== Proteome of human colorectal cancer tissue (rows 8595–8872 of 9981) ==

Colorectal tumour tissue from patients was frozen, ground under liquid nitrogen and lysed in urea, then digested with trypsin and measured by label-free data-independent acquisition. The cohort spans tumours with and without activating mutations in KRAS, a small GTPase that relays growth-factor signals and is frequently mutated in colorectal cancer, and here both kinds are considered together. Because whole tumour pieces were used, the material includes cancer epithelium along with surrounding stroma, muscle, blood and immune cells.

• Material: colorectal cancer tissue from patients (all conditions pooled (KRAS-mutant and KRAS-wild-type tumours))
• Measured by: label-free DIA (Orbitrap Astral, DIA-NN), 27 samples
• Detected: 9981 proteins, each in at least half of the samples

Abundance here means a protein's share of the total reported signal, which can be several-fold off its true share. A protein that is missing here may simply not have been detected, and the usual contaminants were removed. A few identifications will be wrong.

8595. Actin maturation protease (ACTMAP)  3.1 ppm
8596. Indian hedgehog protein (IHH)  3.1 ppm, found in 24 of 27
8597. Ras and EF-hand domain-containing protein (RASEF)  3.1 ppm
8598. NEDD4-like E3 ubiquitin-protein ligase WWP1 (WWP1)  3.1 ppm, found in 21 of 27
8599. G-protein coupled receptor family C group 5 member C (GPRC5C)  3.1 ppm, found in 24 of 27
8600. Sex comb on midleg-like protein 2 (SCML2)  3.1 ppm
8601. CD302 antigen (CD302)  3.1 ppm, found in 26 of 27
8602. FERM domain-containing protein 6 (FRMD6)  3.1 ppm, found in 24 of 27
8603. Type II inositol 1,4,5-trisphosphate 5-phosphatase (INPP5B)  3.1 ppm
8604. Dynein axonemal light chain 1 (DNAL1)  3.1 ppm, found in 25 of 27
8605. CCAAT/enhancer-binding protein delta (CEBPD)  3.1 ppm, found in 25 of 27
8606. Protein C-ets-1 (ETS1)  3.1 ppm
8607. Transmembrane prolyl 4-hydroxylase (P4HTM)  3.1 ppm, found in 26 of 27
8608. BRCA1-A complex subunit Abraxas 1 (ABRAXAS1)  3.1 ppm
8609. Protein Abitram (ABITRAM)  3.1 ppm
8610. PDZ domain-containing protein GIPC3 (GIPC3)  3.1 ppm, found in 25 of 27
8611. Transcriptional adapter 1 (TADA1)  3.1 ppm, found in 26 of 27
8612. Hamartin (TSC1)  3.1 ppm
8613. Protrudin (ZFYVE27)  3.1 ppm
8614. ATP-dependent RNA helicase DHX58 (DHX58)  3.1 ppm
8615. Origin recognition complex subunit 1 (ORC1)  3.1 ppm, found in 24 of 27
8616. Coiled-coil domain-containing protein 92 (CCDC92)  3.1 ppm, found in 26 of 27
8617. HLA class I histocompatibility antigen, alpha chain G (HLA-G)  3.1 ppm, found in 14 of 27
8618. 3 beta-hydroxysteroid dehydrogenase/Delta 5-->4-isomerase type 1 (HSD3B1)  3.1 ppm, found in 20 of 27
8619. PAXIP1-associated glutamate-rich protein 1 (PAGR1)  3.1 ppm, found in 24 of 27
8620. Ankyrin repeat and SOCS box protein 7 (ASB7)  3.1 ppm, found in 22 of 27
8621. SH3 and multiple ankyrin repeat domains protein 2 (SHANK2)  3.1 ppm, found in 25 of 27
8622. TBC1 domain family member 7 (TBC1D7)  3.1 ppm, found in 26 of 27
8623. PIN2/TERF1-interacting telomerase inhibitor 1 (PINX1)  3.1 ppm
8624. Ubiquitin-protein ligase E3B (UBE3B)  3.1 ppm
8625. SH2 domain-containing adapter protein B (SHB)  3.1 ppm
8626. DNA mismatch repair protein Mlh3 (MLH3)  3.1 ppm, found in 17 of 27
8627. F-box DNA helicase 1 (FBH1)  3.1 ppm
8628. GATOR1 complex protein NPRL3 (NPRL3)  3.1 ppm
8629. Centriole and centriolar satellite protein OFD1 (OFD1)  3.1 ppm, found in 26 of 27
8630. ATP-binding cassette sub-family G member 1 (ABCG1)  3.1 ppm, found in 26 of 27
8631. YY1-associated factor 2 (YAF2)  3.1 ppm, found in 26 of 27
8632. Transgelin-3 (TAGLN3)  3.1 ppm, found in 24 of 27
8633. Spermatogenesis-associated protein 13 (A0A0A0MRY4)  3.1 ppm
8634. Splicing factor ESS-2 homolog (ESS2)  3.1 ppm
8635. Solute carrier family 35 member F2 (SLC35F2)  3.1 ppm, found in 23 of 27
8636. Protein ARK2N (ARK2N)  3.1 ppm
8637. Polypeptide N-acetylgalactosaminyltransferase 15 (GALNT15)  3.1 ppm, found in 18 of 27
8638. Serine/threonine-protein phosphatase 2B catalytic subunit gamma isoform (PPP3CC)  3.1 ppm
8639. Ras association domain-containing protein 6 (RASSF6)  3.1 ppm
8640. Tumor necrosis factor ligand superfamily member 10 (TNFSF10)  3 ppm
8641. Deoxyribonuclease-1-like 1 (DNASE1L1)  3 ppm
8642. Transcobalamin-1 (TCN1)  3 ppm, found in 21 of 27
8643. Proton-activated chloride channel (PACC1)  3 ppm, found in 26 of 27
8644. Patatin-like phospholipase domain-containing protein 2 (PNPLA2)  3 ppm, found in 26 of 27
8645. Spindle and centriole-associated protein 1 (SPICE1)  3 ppm, found in 26 of 27
8646. Apoptosis-stimulating of p53 protein 1 (PPP1R13B)  3 ppm
8647. Bridge-like lipid transfer protein family member 3A (BLTP3A)  3 ppm
8648. Zinc finger protein with KRAB and SCAN domains 4 (ZKSCAN4)  3 ppm, found in 21 of 27
8649. G patch domain-containing protein 2 (GPATCH2)  3 ppm, found in 26 of 27
8650. DNA replication complex GINS protein PSF1 (GINS1)  3 ppm
8651. Cathepsin F (CTSF)  3 ppm, found in 26 of 27
8652. Synaptophysin (SYP)  3 ppm, found in 25 of 27
8653. Radical S-adenosyl methionine domain-containing protein 1, mitochondrial (RSAD1)  3 ppm
8654. Condensin-2 complex subunit G2 (NCAPG2)  3 ppm
8655. MAD2L1-binding protein (MAD2L1BP)  3 ppm
8656. ATP-dependent RNA helicase homolog DQX1 (DQX1)  3 ppm, found in 24 of 27
8657. Tripartite motif-containing protein 72 (TRIM72)  3 ppm, found in 16 of 27
8658. Proton-coupled amino acid transporter 1 (SLC36A1)  3 ppm
8659. LysM and putative peptidoglycan-binding domain-containing protein 1 (LYSMD1)  3 ppm, found in 25 of 27
8660. Sodium/hydrogen exchanger 2 (SLC9A2)  3 ppm, found in 23 of 27
8661. Zinc finger protein 195 (ZNF195)  3 ppm, found in 24 of 27
8662. P2X purinoceptor 1 (P2RX1)  3 ppm, found in 21 of 27
8663. RANBP2-like and GRIP domain-containing protein 5/6 (RGPD5)  3 ppm
8664. RAS guanyl-releasing protein 2 (RASGRP2)  3 ppm
8665. Solute carrier family 2, facilitated glucose transporter member 4 (SLC2A4)  3 ppm, found in 18 of 27
8666. Inhibitor of Bruton tyrosine kinase (IBTK)  3 ppm, found in 26 of 27
8667. Neugrin (NGRN)  3 ppm, found in 26 of 27
8668. Probable ATP-dependent RNA helicase DHX34 (DHX34)  3 ppm
8669. Large neutral amino acids transporter small subunit 3 (SLC43A1)  3 ppm
8670. Integrin beta-1-binding protein 1 (ITGB1BP1)  3 ppm
8671. SIN3-HDAC complex-associated factor (SINHCAF)  3 ppm, found in 26 of 27
8672. Retinoblastoma-like protein 1 (RBL1)  3 ppm, found in 25 of 27
8673. Metallothionein-3 (MT3)  3 ppm, found in 19 of 27
8674. RAB6A-GEF complex partner protein 2 (RGP1)  3 ppm
8675. Calcipressin-1 (RCAN1)  3 ppm
8676. tRNA (carboxymethyluridine(34)-5-O)-methyltransferase ALKBH8 (ALKBH8)  3 ppm
8677. Homeobox and leucine zipper protein Homez (HOMEZ)  3 ppm, found in 25 of 27
8678. Hepatocyte growth factor (HGF)  3 ppm, found in 25 of 27
8679. Centrosomal protein of 131 kDa (CEP131)  3 ppm
8680. Four and a half LIM domains protein 5 (FHL5)  3 ppm, found in 26 of 27
8681. Nuclear factor of activated T-cells 5 (NFAT5)  2.9 ppm
8682. Peroxisomal leader peptide-processing protease (TYSND1)  2.9 ppm, found in 25 of 27
8683. Protein APCDD1 (APCDD1)  2.9 ppm, found in 22 of 27
8684. Copper-transporting ATPase 2 (ATP7B)  2.9 ppm, found in 22 of 27
8685. Creatine kinase M-type (CKM)  2.9 ppm, found in 22 of 27
8686. A-kinase anchor protein 5 (AKAP5)  2.9 ppm, found in 26 of 27
8687. Probable ATP-dependent RNA helicase DHX40 (DHX40)  2.9 ppm
8688. Tetratricopeptide repeat protein 21B (TTC21B)  2.9 ppm
8689. Signaling lymphocytic activation molecule (SLAMF1)  2.9 ppm, found in 24 of 27
8690. Paraneoplastic antigen Ma1 (PNMA1)  2.9 ppm, found in 24 of 27
8691. Protein AF-17 (MLLT6)  2.9 ppm, found in 26 of 27
8692. PABIR family member 2 (PABIR2)  2.9 ppm, found in 26 of 27
8693. Cysteine protease ATG4C (ATG4C)  2.9 ppm
8694. Transcription factor Jun (JUN)  2.9 ppm
8695. A-kinase anchor protein 7 isoforms alpha and beta (AKAP7)  2.9 ppm, found in 21 of 27
8696. Transcription factor 12 (TCF12)  2.9 ppm, found in 26 of 27
8697. Golgin-45 (BLZF1)  2.9 ppm
8698. Zinc fingers and homeoboxes protein 3 (ZHX3)  2.9 ppm
8699. Pituitary homeobox 1 (PITX1)  2.9 ppm, found in 25 of 27
8700. Junctional adhesion molecule B (JAM2)  2.9 ppm, found in 26 of 27
8701. POC1 centriolar protein homolog A (POC1A)  2.9 ppm, found in 24 of 27
8702. KICSTOR complex protein kaptin (KPTN)  2.9 ppm
8703. BRD4-interacting chromatin-remodeling complex-associated protein (BICRA)  2.9 ppm
8704. Glycine dehydrogenase (decarboxylating), mitochondrial (GLDC)  2.9 ppm, found in 22 of 27
8705. Prospero homeobox protein 1 (PROX1)  2.9 ppm, found in 26 of 27
8706. Leukocyte receptor cluster member 1 (LENG1)  2.9 ppm
8707. Fatty acyl-CoA reductase 2 (FAR2)  2.9 ppm, found in 26 of 27
8708. Heparan-alpha-glucosaminide N-acetyltransferase (HGSNAT)  2.9 ppm, found in 26 of 27
8709. Tetratricopeptide repeat protein 9A (TTC9)  2.9 ppm, found in 26 of 27
8710. Zinc finger MIZ domain-containing protein 2 (ZMIZ2)  2.9 ppm
8711. Eukaryotic translation initiation factor 2-alpha kinase 1 (EIF2AK1)  2.9 ppm, found in 19 of 27
8712. Zinc finger C3H1 domain-containing protein (ZFC3H1)  2.9 ppm, found in 26 of 27
8713. Cytosolic carboxypeptidase 1 (AGTPBP1)  2.9 ppm
8714. Protein EOLA1 (EOLA1/EOLA2)  2.9 ppm, found in 25 of 27
8715. Solute carrier family 25 member 35 (SLC25A35)  2.9 ppm
8716. Ribitol-5-phosphate xylosyltransferase 1 (RXYLT1)  2.9 ppm
8717. Fibroblast growth factor receptor 1 (FGFR1)  2.9 ppm, found in 25 of 27
8718. Tetraspanin-18 (TSPAN18)  2.9 ppm, found in 23 of 27
8719. Cytosolic phospholipase A2 gamma (PLA2G4C)  2.9 ppm, found in 22 of 27
8720. Mitochondrial inner membrane protease ATP23 homolog (ATP23)  2.9 ppm, found in 22 of 27
8721. POC1 centriolar protein homolog B (POC1B)  2.9 ppm
8722. Glucose-induced degradation protein 4 homolog (GID4)  2.9 ppm, found in 26 of 27
8723. Indolethylamine N-methyltransferase (INMT)  2.9 ppm, found in 20 of 27
8724. Zinc finger protein 106 (ZNF106)  2.9 ppm, found in 26 of 27
8725. Mitotic checkpoint serine/threonine-protein kinase BUB1 beta (BUB1B)  2.9 ppm, found in 25 of 27
8726. ATP-dependent DNA helicase Q5 (RECQL5)  2.9 ppm, found in 26 of 27
8727. Tubulin--tyrosine ligase (TTL)  2.9 ppm, found in 22 of 27
8728. GTPase IMAP family member 2 (GIMAP2)  2.9 ppm, found in 26 of 27
8729. E3 ubiquitin-protein ligase TRAF7 (TRAF7)  2.9 ppm
8730. RAD51-associated protein 1 (RAD51AP1)  2.9 ppm, found in 20 of 27
8731. Intraflagellar transport protein 122 homolog (IFT122)  2.9 ppm
8732. Heparanase (HPSE)  2.9 ppm
8733. KAT8 regulatory NSL complex subunit 1 (KANSL1)  2.9 ppm
8734. Transcription factor E2-alpha (TCF3)  2.8 ppm, found in 25 of 27
8735. Vasoactive intestinal polypeptide receptor 1 (VIPR1)  2.8 ppm
8736. Guanine nucleotide-binding protein G(z) subunit alpha (GNAZ)  2.8 ppm, found in 22 of 27
8737. Transmembrane protein 154 (TMEM154)  2.8 ppm, found in 19 of 27
8738. E3 ubiquitin-protein ligase HACE1 (HACE1)  2.8 ppm
8739. tRNA (uracil-5-)-methyltransferase homolog B (TRMT2B)  2.8 ppm, found in 25 of 27
8740. Kallikrein-10 (KLK10)  2.8 ppm, found in 22 of 27
8741. Vacuolar fusion protein MON1 homolog A (MON1A)  2.8 ppm, found in 25 of 27
8742. Integrin alpha-8 (ITGA8)  2.8 ppm, found in 22 of 27
8743. Alpha-1,3-mannosyl-glycoprotein 4-beta-N-acetylglucosaminyltransferase A (MGAT4A)  2.8 ppm
8744. HIG1 domain family member 1A, mitochondrial (HIGD1A)  2.8 ppm
8745. Pantothenate kinase 1 (PANK1)  2.8 ppm, found in 26 of 27
8746. Fidgetin-like protein 1 (FIGNL1)  2.8 ppm, found in 26 of 27
8747. La-related protein 1B (LARP1B)  2.8 ppm
8748. BRD4-interacting chromatin-remodeling complex-associated protein-like (BICRAL)  2.8 ppm, found in 26 of 27
8749. WD repeat and FYVE domain-containing protein 3 (WDFY3)  2.8 ppm
8750. RING finger protein 37 (UBOX5)  2.8 ppm
8751. DnaJ homolog subfamily C member 30, mitochondrial (DNAJC30)  2.8 ppm
8752. Protein HEG homolog 1 (HEG1)  2.8 ppm, found in 26 of 27
8753. GTP-binding protein RAD (RRAD)  2.8 ppm, found in 26 of 27
8754. Stonin-2 (STON2)  2.8 ppm, found in 25 of 27
8755. Piezo-type mechanosensitive ion channel component 2 (PIEZO2)  2.8 ppm, found in 22 of 27
8756. HEPACAM family member 2 (HEPACAM2)  2.8 ppm, found in 15 of 27
8757. Peptide chain release factor 1-like, mitochondrial (MTRF1L)  2.8 ppm
8758. UBX domain-containing protein 2B (UBXN2B)  2.8 ppm
8759. Sodium/bile acid cotransporter 7 (SLC10A7)  2.8 ppm, found in 26 of 27
8760. Bifunctional heparan sulfate N-deacetylase/N-sulfotransferase 1 (NDST1)  2.8 ppm, found in 26 of 27
8761. Neurexin-3 (NRXN3)  2.8 ppm, found in 18 of 27
8762. GPI ethanolamine phosphate transferase 1 (PIGN)  2.8 ppm
8763. Protein LBH (LBH)  2.8 ppm, found in 25 of 27
8764. Na(+)/H(+) exchange regulatory cofactor NHE-RF3 (PDZK1)  2.8 ppm, found in 23 of 27
8765. Sentrin-specific protease 7 (SENP7)  2.8 ppm
8766. Glutathione S-transferase C-terminal domain-containing protein (GSTCD)  2.8 ppm
8767. Matrix metalloproteinase-19 (MMP19)  2.8 ppm
8768. Prostaglandin G/H synthase 2 (PTGS2)  2.8 ppm, found in 25 of 27
8769. Junction-mediating and -regulatory protein (JMY)  2.8 ppm
8770. Solute carrier family 12 member 8 (SLC12A8)  2.8 ppm, found in 25 of 27
8771. Katanin p60 ATPase-containing subunit A-like 1 (KATNAL1)  2.8 ppm, found in 25 of 27
8772. Membrane-bound transcription factor site-2 protease (MBTPS2)  2.8 ppm, found in 25 of 27
8773. G1/S-specific cyclin-D1 (CCND1)  2.8 ppm, found in 25 of 27
8774. Coiled-coil domain-containing protein R3HCC1L (R3HCC1L)  2.8 ppm
8775. Zinc finger protein 217 (ZNF217)  2.8 ppm, found in 26 of 27
8776. Mineralization regulator ANKH (ANKH)  2.8 ppm, found in 26 of 27
8777. E3 ubiquitin-protein ligase Jade-2 (JADE2)  2.8 ppm
8778. Histone acetyltransferase KAT6A (KAT6A)  2.8 ppm
8779. Protein arginine N-methyltransferase 9 (PRMT9)  2.8 ppm
8780. Ras and Rab interactor-like protein (RINL)  2.8 ppm, found in 26 of 27
8781. Sentrin-specific protease 6 (SENP6)  2.8 ppm
8782. Outer kinetochore KNL1 complex subunit ZWINT (ZWINT)  2.8 ppm, found in 23 of 27
8783. Oligophrenin-1 (OPHN1)  2.8 ppm
8784. Synaptotagmin-like protein 5 (SYTL5)  2.8 ppm, found in 22 of 27
8785. C-type lectin domain family 2 member B (CLEC2B)  2.8 ppm, found in 25 of 27
8786. Keratinocyte-associated transmembrane protein 2 (KCT2)  2.8 ppm, found in 24 of 27
8787. Protein Shroom2 (SHROOM2)  2.8 ppm, found in 25 of 27
8788. Putative heat shock protein HSP 90-alpha A5 (HSP90AA5P)  2.8 ppm, found in 24 of 27
8789. Paired mesoderm homeobox protein 1 (PRRX1)  2.7 ppm, found in 26 of 27
8790. Solute carrier family 35 member B1 (SLC35B1)  2.7 ppm
8791. Cyclin-dependent kinase inhibitor 2A (CDKN2A)  2.7 ppm, found in 21 of 27
8792. Kelch repeat and BTB domain-containing protein 2 (KBTBD2)  2.7 ppm
8793. Regulator of cell cycle RGCC (RGCC)  2.7 ppm, found in 26 of 27
8794. Calcium/calmodulin-dependent protein kinase kinase 1 (CAMKK1)  2.7 ppm
8795. Inactive carboxypeptidase-like protein X2 (CPXM2)  2.7 ppm, found in 24 of 27
8796. 1-phosphatidylinositol 4,5-bisphosphate phosphodiesterase epsilon-1 (PLCE1)  2.7 ppm, found in 26 of 27
8797. 5'-3' exonuclease PLD4 (PLD4)  2.7 ppm, found in 25 of 27
8798. POU domain class 2-associating factor 1 (POU2AF1)  2.7 ppm, found in 21 of 27
8799. 1-phosphatidylinositol 3-phosphate 5-kinase (PIKFYVE)  2.7 ppm
8800. 5-aminolevulinate synthase, non-specific, mitochondrial (ALAS1)  2.7 ppm, found in 26 of 27
8801. Macrosialin (CD68)  2.7 ppm, found in 26 of 27
8802. Max-binding protein MNT (MNT)  2.7 ppm, found in 26 of 27
8803. Class E basic helix-loop-helix protein 40 (BHLHE40)  2.7 ppm, found in 26 of 27
8804. BOS complex subunit TMEM147 (TMEM147)  2.7 ppm, found in 26 of 27
8805. Bone morphogenetic protein 3 (BMP3)  2.7 ppm, found in 14 of 27
8806. Calmodulin-lysine N-methyltransferase (CAMKMT)  2.7 ppm, found in 24 of 27
8807. Transmembrane protein 208 (TMEM208)  2.7 ppm, found in 24 of 27
8808. Ribosomal protein S6 kinase delta-1 (RPS6KC1)  2.7 ppm
8809. Hexosaminidase D (HEXD)  2.7 ppm, found in 25 of 27
8810. Choline kinase alpha (CHKA)  2.7 ppm, found in 26 of 27
8811. Epsin-3 (EPN3)  2.7 ppm
8812. Tyrosine-protein kinase ABL2 (ABL2)  2.7 ppm
8813. Maternal embryonic leucine zipper kinase (MELK)  2.7 ppm, found in 22 of 27
8814. Spindle and kinetochore-associated protein 3 (SKA3)  2.7 ppm, found in 24 of 27
8815. C-C motif chemokine 20 (CCL20)  2.7 ppm, found in 14 of 27
8816. SAYSvFN domain-containing protein 1 (SAYSD1)  2.7 ppm, found in 25 of 27
8817. GRB2-related adapter protein (GRAP)  2.7 ppm
8818. Cyclic AMP-dependent transcription factor ATF-2 (ATF2)  2.7 ppm
8819. A disintegrin and metalloproteinase with thrombospondin motifs 4 (ADAMTS4)  2.7 ppm, found in 25 of 27
8820. Nuclear factor of activated T-cells, cytoplasmic 4 (NFATC4)  2.7 ppm
8821. Leucine-rich repeat serine/threonine-protein kinase 2 (LRRK2)  2.7 ppm, found in 26 of 27
8822. Kinetochore protein Nuf2 (NUF2)  2.7 ppm, found in 26 of 27
8823. F-box only protein 42 (FBXO42)  2.7 ppm
8824. Leucine-rich repeat transmembrane protein FLRT2 (FLRT2)  2.7 ppm, found in 24 of 27
8825. Complexin-2 (CPLX2)  2.7 ppm, found in 19 of 27
8826. PGAP2-interacting protein (CWH43)  2.7 ppm, found in 21 of 27
8827. DNA polymerase epsilon catalytic subunit A (POLE)  2.7 ppm, found in 24 of 27
8828. Syndecan-3 (SDC3)  2.7 ppm, found in 16 of 27
8829. Frizzled-6 (FZD6)  2.7 ppm, found in 26 of 27
8830. TPR and ankyrin repeat-containing protein 1 (TRANK1)  2.7 ppm
8831. Toll-like receptor 7 (TLR7)  2.7 ppm, found in 23 of 27
8832. Ubiquitin carboxyl-terminal hydrolase MINDY-2 (MINDY2)  2.7 ppm
8833. Cell cycle checkpoint control protein RAD9A (RAD9A)  2.7 ppm
8834. Semaphorin-7A (SEMA7A)  2.7 ppm, found in 21 of 27
8835. Plasminogen activator inhibitor 2 (SERPINB2)  2.7 ppm, found in 25 of 27
8836. Retinal dehydrogenase 2 (ALDH1A2)  2.7 ppm, found in 22 of 27
8837. GON-4-like protein (GON4L)  2.6 ppm, found in 24 of 27
8838. Plasminogen activator inhibitor 1 (SERPINE1)  2.6 ppm, found in 24 of 27
8839. Protein Mis18-alpha (MIS18A)  2.6 ppm, found in 25 of 27
8840. HMG domain-containing protein 4 (HMGXB4)  2.6 ppm, found in 26 of 27
8841. Protein FAM76A (FAM76A)  2.6 ppm, found in 24 of 27
8842. A disintegrin and metalloproteinase with thrombospondin motifs 12 (ADAMTS12)  2.6 ppm, found in 24 of 27
8843. T-lymphocyte surface antigen Ly-9 (LY9)  2.6 ppm, found in 21 of 27
8844. Leucine-rich repeat-containing protein 75A (LRRC75A)  2.6 ppm, found in 24 of 27
8845. Ubiquitin carboxyl-terminal hydrolase BAP1 (BAP1)  2.6 ppm
8846. ORC ubiquitin ligase 1 (OBI1)  2.6 ppm, found in 24 of 27
8847. F-box-like/WD repeat-containing protein TBL1X (TBL1X)  2.6 ppm
8848. RCC1 and BTB domain-containing protein 2 (RCBTB2)  2.6 ppm, found in 26 of 27
8849. AP-1 complex subunit sigma-3 (AP1S3)  2.6 ppm, found in 25 of 27
8850. Guanine nucleotide exchange factor C9orf72 (C9orf72)  2.6 ppm
8851. FSD1-like protein (FSD1L)  2.6 ppm
8852. Prickle-like protein 2 (PRICKLE2)  2.6 ppm, found in 25 of 27
8853. Ubiquitin carboxyl-terminal hydrolase 38 (USP38)  2.6 ppm, found in 26 of 27
8854. Ribosomal protein S6 kinase alpha-2 (RPS6KA2)  2.6 ppm, found in 21 of 27
8855. Inhibin beta E chain (INHBE)  2.6 ppm, found in 26 of 27
8856. Rho GTPase-activating protein SYDE1 (SYDE1)  2.6 ppm
8857. Contactin-4 (CNTN4)  2.6 ppm, found in 26 of 27
8858. Ubinuclein-1 (UBN1)  2.6 ppm
8859. Muscle, skeletal receptor tyrosine-protein kinase (MUSK)  2.6 ppm, found in 18 of 27
8860. Mitoguardin 2 (MIGA2)  2.6 ppm, found in 25 of 27
8861. Protein arginine N-methyltransferase 6 (PRMT6)  2.6 ppm, found in 26 of 27
8862. DCN1-like protein 4 (DCUN1D4)  2.6 ppm
8863. REST corepressor 2 (RCOR2)  2.6 ppm, found in 21 of 27
8864. Beta-chimaerin (CHN2)  2.6 ppm, found in 22 of 27
8865. WD repeat-containing protein 35 (WDR35)  2.6 ppm
8866. Ubiquitin carboxyl-terminal hydrolase 22 (USP22)  2.6 ppm
8867. Neurosecretory protein VGF (VGF)  2.6 ppm, found in 23 of 27
8868. Metallo-beta-lactamase domain-containing protein 1 (MBLAC1)  2.6 ppm, found in 26 of 27
8869. Multiple epidermal growth factor-like domains protein 6 (MEGF6)  2.6 ppm, found in 22 of 27
8870. Oxysterols receptor LXR-beta (NR1H2)  2.6 ppm
8871. Nucleotide sugar transporter SLC35D1 (SLC35D1)  2.6 ppm, found in 24 of 27
8872. tRNA wybutosine-synthesizing protein 3 homolog (TYW3)  2.6 ppm, found in 22 of 27